# Proteins co-purifying with HA-tagged Gid1 from glucose-grown baker's yeast

Gid1 (Vid30) is a scaffold subunit of the GID/CTLH ubiquitin ligase, a multisubunit E3 that in yeast controls enzymes of central carbon metabolism during shifts between carbon sources. Gid1 carrying an HA tag was immunoprecipitated from Saccharomyces cerevisiae grown on glucose and compared with anti-HA pull-downs from untagged cells grown the same way.

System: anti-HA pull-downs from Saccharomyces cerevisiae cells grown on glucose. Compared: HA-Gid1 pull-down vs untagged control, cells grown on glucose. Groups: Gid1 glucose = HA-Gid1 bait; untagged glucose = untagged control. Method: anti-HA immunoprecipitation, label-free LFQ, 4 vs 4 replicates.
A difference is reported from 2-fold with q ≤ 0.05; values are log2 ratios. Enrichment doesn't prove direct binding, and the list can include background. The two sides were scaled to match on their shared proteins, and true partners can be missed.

Of 240 proteins tested, 9 were enriched.

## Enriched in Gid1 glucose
symbol	protein_name	log2_fold_change	consistent_replicates
CBF5	H/ACA ribonucleoprotein complex subunit CBF5	+1.1	4/4

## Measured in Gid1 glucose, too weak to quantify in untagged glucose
gene	name	replicates_detected
VID30	GID complex subunit 1	4/4
GID8	GID complex subunit 8	4/4
VID28	GID complex subunit 5	4/4
FYV10	GID complex subunit 9	4/4
RMD5	E3 ubiquitin-protein ligase RMD5	4/4
VID24	GID complex substrate-recognition subunit 4	4/4
GID12	GID complex associated protein 12	4/4
GID7	GID complex subunit 7	4/4

Almost all of the enriched proteins are GID subunits: the scaffold Gid1 and Gid5 (Vid28), Gid8, the RING-containing Rmd5 and Gid9 (Fyv10), the receptor Gid4 (Vid24), Gid7 and the associated Gid12. This shows that the assembled ligase is present in glucose-grown cells. The modest enrichment of the nucleolar pseudouridine synthase Cbf5 has no known link to GID and may be nonspecific.